Title: Sus scrofa Heparin binding growth factor (HDGF)

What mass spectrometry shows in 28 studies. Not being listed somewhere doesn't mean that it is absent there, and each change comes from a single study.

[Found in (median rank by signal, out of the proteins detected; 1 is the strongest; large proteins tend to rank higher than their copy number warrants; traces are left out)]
  endometrium: #99 of 5100 (1 study)
  pancreatic ductal organoids: #340 of 8300 (1 study)
  peripheral blood mononuclear cells: #210 of 2800 (1 study)
  skeletal muscle: #110 of 780 (1 study)
  duodenum: #250 of 3500 (1 study)
  lung: #330 of 4600 (1 study)
  airway leukocytes: #260 of 2400 (1 study)
  ileum: #320 of 3300 (1 study)
  pancreas: #460 of 6500 (2 studies, 350 to 560)
  proximal colon: #410 of 3500 (1 study)
  longissimus dorsi muscle: #500 of 5100 (1 study)
  anterior pituitary cells: #600 of 6400 (1 study)
  lung lower lobe: #430 of 3200 (1 study)
  distal colon: #440 of 3200 (1 study)
  lung upper lobe: #420 of 2900 (1 study)
  kidney: #450 of 3300 (1 study)
  lung: #530 of 4200 (2 studies, 250 to 810)
  heart left ventricle: #490 of 3500 (1 study)
  IPEC-J2 cells: #460 of 2000 (1 study)
  left atrium: #730 of 5200 (1 study)
  right atrium: #740 of 5200 (1 study)
  stomach pylorus: #570 of 3000 (1 study)
  cecum: #620 of 3500 (1 study)
  liver: #650 of 3700 (2 studies, 560 to 740)
  right ventricle: #780 of 5000 (1 study)
  IPEC-J2 cells (Sus scrofa with Salmonella enterica): #500 of 2100 (1 study)
  fermented sausage (Sus scrofa with Lactococcus lactis): #500 of 1900 (1 study)
  left ventricle: #850 of 5000 (1 study)
  breast: #670 of 2200 (1 study)
  jejunum: #520 of 1300 (1 study)
  pituitary gland: #1200 of 6400 (1 study)
  jejunum (Sus scrofa domesticus with Porcine epidemic diarrhea virus): #580 of 1300 (1 study)
  cerebral cortex: #1200 of 4600 (1 study)
  granulosa cells: #1100 of 3700 (2 studies, 820 to 1400)
  jejunum: #1100 of 3500 (1 study)
  skeletal muscle: #1100 of 3000 (1 study)
  caudate nucleus: #1500 of 5100 (1 study)
  stomach fundus: #1300 of 2400 (1 study)

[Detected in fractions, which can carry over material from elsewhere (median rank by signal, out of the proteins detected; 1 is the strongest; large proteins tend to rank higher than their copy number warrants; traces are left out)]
  breast, decellularized extracellular matrix: #360 of 1300 (1 study)

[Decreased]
  6 months vs 0 months old, large-body Lijiang pigs [longissimus dorsi muscle of large-body Lijiang pigs]: 1.6x (n=3)
  storage at -2 C for 25 days vs fresh [exudate from pork longissimus lumborum muscle, peptides below 10 kDa]: quantified only in fresh (n=3)
  storage at 4 C for 15 days vs fresh [exudate from pork longissimus lumborum muscle, peptides below 10 kDa]: quantified only in fresh (n=3)